Title: SHPRH (E3 ubiquitin-protein ligase SHPRH), Homo sapiens

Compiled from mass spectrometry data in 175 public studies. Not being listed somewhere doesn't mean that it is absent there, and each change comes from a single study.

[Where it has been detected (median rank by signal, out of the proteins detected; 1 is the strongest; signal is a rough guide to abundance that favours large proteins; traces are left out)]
D283 Med cells	rank 1500 of 9600 (1 study)
PEO1 cells	rank 1200 of 6300 (1 study)
articular chondrocytes	rank 1800 of 7200 (1 study)
cultured cancer cells	rank 2000 of 8300 (1 study)
MDA-MB-468 cells	rank 2600 of 11000 (1 study)
lung tumor	rank 2100 of 6800 (2 studies, 2000 to 2100)
HEK293 Flp-In cells	rank 2300 of 8400 (1 study)
ovarian tumor	rank 2400 of 8900 (1 study)
melanoma cells	rank 2400 of 7400 (1 study)
HAP1 cells	rank 2700 of 8600 (3 studies, 2400 to 4900)
fibroblasts	rank 2400 of 6100 (2 studies, 1900 to 2900)
iPSC-derived neurons	rank 2900 of 8200 (2 studies, 2200 to 3600)
HT-29 cells	rank 3100 of 9400 (2 studies, 1400 to 4900)
A549 cells (Homo sapiens with Influenza A virus)	rank 2900 of 7300 (2 studies, 2000 to 3800)
HT-1080 cells	rank 3200 of 8900 (1 study)
NALM-6 cells	rank 3100 of 8100 (1 study)
Huh7 cells	rank 3300 of 8700 (4 studies, 1300 to 6100)
JJN-3 cells	rank 3300 of 8400 (1 study)
Jurkat cells	rank 3100 of 7700 (5 studies, 2100 to 5700)
prostate cancer cells	rank 3300 of 8400 (2 studies, 2500 to 4100)
22Rv1 cells	rank 3100 of 7300 (1 study)
embryonic stem cells	rank 3200 of 8000 (4 studies, 1100 to 5600)
NCI-H929 cells	rank 3400 of 8500 (1 study)
KYSE-270 cells	rank 3300 of 8300 (1 study)
CD8+ CAR-T cells	rank 3000 of 6400 (1 study)
iPSC-derived cardiomyocytes	rank 4000 of 11000 (1 study)
MOLT-4 cells	rank 2700 of 5000 (1 study)
pancreatic islets	rank 3200 of 6900 (1 study)
KBM-7 cells	rank 3500 of 7500 (1 study)
MAST109 cells	rank 3800 of 8700 (1 study)
CD4+ CAR-T cells	rank 2900 of 5100 (1 study)
SH-SY5Y cells	rank 3900 of 8700 (7 studies, 3400 to 5300)
HL-60 cells	rank 3200 of 5900 (1 study)
HEK293 cells	rank 3500 of 7100 (23 studies, middle half 2800 to 4500)
T47D cells	rank 3300 of 5900 (1 study)
exocrine pancreas	rank 3500 of 6700 (1 study)
K562 cells	rank 3600 of 7000 (8 studies, middle half 3000 to 3700)
embryoid bodies	rank 4200 of 9500 (1 study)
WaGa cells (Homo sapiens with Merkel cell polyomavirus)	rank 2800 of 4200 (1 study)
neural progenitor cells	rank 3700 of 7500 (2 studies, 2400 to 5100)
A375 cells	rank 3900 of 8000 (3 studies, 3300 to 4700)
foreskin fibroblasts	rank 4100 of 9000 (1 study)
2-cell embryo	rank 3500 of 6100 (1 study)
PANC-1 cells	rank 4000 of 8200 (2 studies, 3600 to 4500)
Mast97 cells	rank 4200 of 8700 (1 study)
Flp-In T-REx 293 cells	rank 4100 of 8300 (1 study)
CD4+ T cells	rank 4000 of 7700 (1 study)
AML cells	rank 3400 of 5700 (1 study)
U2OS cells	rank 4200 of 8300 (4 studies, 1100 to 5200)
GAMG cells	rank 3700 of 6600 (1 study)
SW620 cells	rank 3800 of 6700 (2 studies, 3200 to 4400)
THP-1 cells	rank 3400 of 5300 (2 studies, 3000 to 3800)
germinal vesicle oocytes	rank 3700 of 6000 (1 study)
trophectoderm-like cells	rank 4400 of 8600 (1 study)
LS174T cells	rank 3700 of 6000 (1 study)
T-ALL cells	rank 4200 of 7500 (1 study)
RD cells	rank 4300 of 7700 (2 studies, 3300 to 5300)
HEK293T cells	rank 4300 of 7600 (13 studies, middle half 4100 to 4500)
PL-21 cells	rank 3800 of 5700 (1 study)
Merkel cell carcinoma xenograft tumor (Homo sapiens with Mus musculus)	rank 5200 of 11000 (1 study)
SK-N-BE(2) cells	rank 3800 of 5600 (1 study)
KCNR cells	rank 4700 of 8700 (1 study)
HaCaT cells (Homo sapiens with Human alphaherpesvirus 1)	rank 4100 of 6600 (1 study)
Flp-In 293 cells	rank 4500 of 7700 (1 study)
H441 cells	rank 4500 of 7600 (1 study)
MM.1S cells	rank 4700 of 8300 (1 study)
A549 cells	rank 5000 of 9300 (3 studies, 2300 to 5800)
induced pluripotent stem cells	rank 4600 of 8000 (9 studies, middle half 4400 to 5100)
iPSC-derived neuronal cells	rank 4500 of 7600 (1 study)
HCT116 cells	rank 4100 of 6100 (3 studies, 3400 to 5800)
KG-1a cells	rank 4000 of 6000 (1 study)
HaCaT cells	rank 4800 of 8400 (3 studies, 4200 to 5100)
ML-2 cells	rank 4000 of 5800 (1 study)
OCI-Ly1 cells	rank 4700 of 7900 (1 study)
U937 cells	rank 4400 of 6800 (2 studies, 4300 to 4500)
lymphoma cell lines	rank 5100 of 9100 (1 study)
SEM cells	rank 4800 of 8100 (1 study)
NCI-H660 cells	rank 5200 of 9500 (1 study)
LP-1 cells	rank 4900 of 8100 (1 study)
NB4 cells	rank 4200 of 6000 (1 study)
293T cells	rank 4700 of 7600 (1 study)
293T cells (Homo sapiens with Severe acute respiratory syndrome coronavirus 2)	rank 4800 of 7600 (1 study)
LNCaP cells	rank 4400 of 6300 (1 study)
cervical squamous cell carcinoma cells	rank 4400 of 6300 (1 study)
OPM-2 cells	rank 5000 of 8100 (1 study)
LNCaP AI cells	rank 4600 of 6700 (1 study)
Huh7 cells (Homo sapiens with Severe acute respiratory syndrome coronavirus 2)	rank 4900 of 7600 (1 study)
iPSC-derived endothelial cells	rank 4600 of 6700 (1 study)
VCaP cells	rank 4700 of 7100 (1 study)
induced neurons	rank 5200 of 7600 (3 studies, 3100 to 6400)
SU.86.86 cells	rank 5400 of 7900 (1 study)
RC-K8 cells	rank 5400 of 7800 (1 study)
T-REx-293 cells	rank 5800 of 8900 (1 study)
TT cells	rank 5600 of 8100 (1 study)
medulloblastoma	rank 5600 of 8200 (1 study)
SK-MEL-28 cells	rank 6500 of 11000 (1 study)
medulloblastoma tumor	rank 5700 of 8300 (1 study)
1321N1 cells	rank 6800 of 11000 (1 study)
LS180 cells	rank 6800 of 11000 (1 study)

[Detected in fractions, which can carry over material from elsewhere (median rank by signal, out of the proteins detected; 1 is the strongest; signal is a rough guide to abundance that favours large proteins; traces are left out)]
Huh7 cells, nucleus	rank 490 of 4200 (1 study)
HEK293 cells, chromatin	rank 1200 of 4500 (1 study)
cerebral cortex, microvessels	rank 1700 of 6100 (1 study)

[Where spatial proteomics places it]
high-density nucleosol, including ribosome	HCC827 cells, MCF7 cells, NCI-H322 cells, U251 cells
nucleus	NCI-H1975 cells, NCI-H2009 cells, HEK293 cells, iNeurons

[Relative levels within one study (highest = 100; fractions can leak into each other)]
HCC1599 cells 100, HCC2157 cells 92, MDA-MB-453 cells 86, MDA-MB-468 cells 80, down to MDA-MB-231 cells 53
SK-MEL-3 cells 100, SH-4 cells 80, SK-MEL-1 cells 53, G-361 cells 35, down to A375 cells 14
KYSE-270 cells 100, SU.86.86 cells 25, TT cells 23, COR-L24 cells 16
HEK293T cells 100, U2OS cells 53, HCT116 cells 27, RPE1 cells 24
fractions of neural stem cells: nucleus 100, whole 63, cytosol 43

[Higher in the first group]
primary B cells isolated from human peripheral blood and cultured; EBV infection (2 days) vs uninfected: 1.8-fold (n=3)
primary B cells isolated from human peripheral blood and cultured; EBV infection (4 days) vs uninfected: 1.6-fold (n=3)
primary B cells isolated from human peripheral blood and cultured; EBV infection (7 days) vs uninfected: 1.5-fold (n=3)
human C3A hepatocellular carcinoma cells; 3D culture vs 2D culture: 2.3-fold (n=3)
human KOLF2.1J iPSCs differentiated into neurons in culture; day 3 of neuronal differentiation vs undifferentiated iPSCs: 1.6-fold (n=5)
human NGN3-inducible iPSC-derived neurons (NGN3m line) differentiated in culture; day 5 vs day 0 of doxycycline-induced NGN3 differentiation: 1.6-fold (n=3)
human LUHMES cells differentiated towards neurons in culture; day 15 of differentiation vs day 0, wild type: 2.1-fold (n=3)
early-stage non-small cell lung cancer tumours; squamous cell carcinoma vs adenocarcinoma: 1.3-fold (n=32)
early-stage non-small cell lung cancer tumours; large cell neuroendocrine carcinoma vs adenocarcinoma: 1.9-fold (n=10)
human MCF7 breast cancer cells; long-term estrogen deprivation vs parental regular medium: 2.6-fold (n=3)

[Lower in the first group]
human A375 melanoma cells; gemcitabine (20 nM, 24 h) vs untreated: 1.7-fold (n=3)
human A375 melanoma cells; riboflavin-deficient vs 1 µM riboflavin medium, 144 h: 2-fold (n=5)
cultured human cells; covalent PIN1 inhibitor CL41 vs DMSO: 1.5-fold (n=2)
cultured human cells; covalent PIN1 inhibitor CL71 vs DMSO: 1.4-fold (n=2)
embryoid bodies differentiated from human HS980 embryonic stem cells vs human HS980 embryonic stem cells; embryoid body differentiation vs undifferentiated stem cells: 1.4-fold (n=3)
human HCC827 lung adenocarcinoma cells; gefitinib-resistant HCC827/GR vs parental HCC827: quantified only in HCC827 parental (n=3)
human HCT-116 colon cancer cells; CB039 (24 h) vs DMSO: 1.7-fold (n=4)
human HEK293 wild-type cells; hypoxia (1% O2, 1 week) vs normoxia (21% O2): 1.7-fold (n=3)
human HEK293T cells; chronic heat stress 39 °C for 1 day vs 37 °C, Hsp90α knockout: 1.5-fold (n=3)
human HEK293T cells; chronic heat stress 39 °C for 4 days vs 37 °C, Hsp90α knockout: 1.6-fold (n=3)
proliferative early-passage human IMR90 lung fibroblasts; hydrogen peroxide (2 h, lysed 24 h later) vs untreated: quantified only in untreated (n=3)
human induced pluripotent stem cells differentiated into keratinocytes in culture; day 17 of differentiation vs day 0: 2.3-fold (n=5)
human KOLF2.1J iPSCs differentiated into neurons in culture; day 14 of neuronal differentiation vs undifferentiated iPSCs: 1.6-fold (n=5)
human KOLF2.1J iPSCs differentiated into neurons in culture; day 21 of neuronal differentiation vs undifferentiated iPSCs: 1.7-fold (n=5)
human Ff-I01 iPSCs differentiated into hepatocyte-like cells in 2D culture; day 13 of differentiation vs day 0 iPSCs: 1.7-fold (n=3)
NP-40-soluble proteins of human K562 cells; heat shock (0 h recovery) vs mock shock: 1.7-fold (n=3)
human MDA-MB-231 breast cancer cells; palbociclib (7 days) vs DMSO, in serum-containing medium: 1.5-fold (n=2)
human MDA-MB-231 breast cancer cells; palbociclib (7 days) vs DMSO, serum-free medium for the last 24 h: 1.4-fold (n=3)
human MDA-MB-231 triple-negative breast cancer cells; TR-57 (150 nM, 48 h) vs DMSO vehicle: 1.7-fold (n=11)
human MIA PaCa-2 pancreatic cancer cells; JPH203 vs untreated: 1.4-fold (n=3)
human MOLM-14 acute myeloid leukemia cells; crenolanib plus HPI-1 combination vs DMSO control: 1.3-fold (n=3)
human NCI-H1944 lung adenocarcinoma cells; IFN-γ (48 h) vs no IFN-γ, both with negative control siRNA: 1.4-fold (n=3)
pancreatic cells differentiated in vitro from human embryonic stem cell line HUES8; day 59 duct-like organoids vs day 13 pancreatic progenitors: 2.1-fold (n=3)
human PaTu-8988T pancreatic cancer cells; 5 uM brequinar (24 h) vs DMSO: 1.5-fold (n=3)
human PC3 cells; compound T (48 h) vs DMSO: 1.6-fold (n=3)
human SH-SY5Y neuroblastoma cells; differentiation for 10 days vs undifferentiated, wild type: 2.6-fold (n=3)
PMA-differentiated human THP-1 macrophages; MVA infection (12 h) vs mock-infected (12 h): 1.3-fold (n=2)

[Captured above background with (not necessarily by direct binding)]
chromatin immunoprecipitates from doxycycline-induced human H9-TCF7L1 embryonic stem cells; anti-FLAG (FLAG-TCF7L1) pull-down vs IgG control: 12-fold (n=3)
anti-FLAG pull-downs from human HEK293T cells; FLAG-USP19 pull-down vs FLAG-MXRA8 pull-down: quantified only in USP19 bait (n=4)

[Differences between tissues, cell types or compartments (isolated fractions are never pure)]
Homo sapiens HEK293F cells; nuclear fraction vs cytoplasmic fraction: quantified only in nucleus input (n=4)
Homo sapiens; HUVECs vs iPSCs: quantified only in iPSC (n=3)
human neural stem cells; nucleus vs whole cell input: 1.5-fold higher (n=4)
human neural stem cells; nucleus vs cytosol: 2.3-fold higher (n=4)

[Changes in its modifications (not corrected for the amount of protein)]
S419 phosphorylation (K4DI94): human pluripotent stem cells differentiating into cerebral organoids; 8 days vs 0 min of differentiation: 1.4-fold lower (n=4)
S530 phosphorylation (Q149N8): human NCI-H358 lung cancer cells; MRTX1257 (24 h) vs DMSO: 1.7-fold lower (n=4)
S530 phosphorylation (Q149N8): human MIA PaCa-2 pancreatic cancer cells; MRTX1257 (24 h) vs DMSO: 1.9-fold lower (n=4)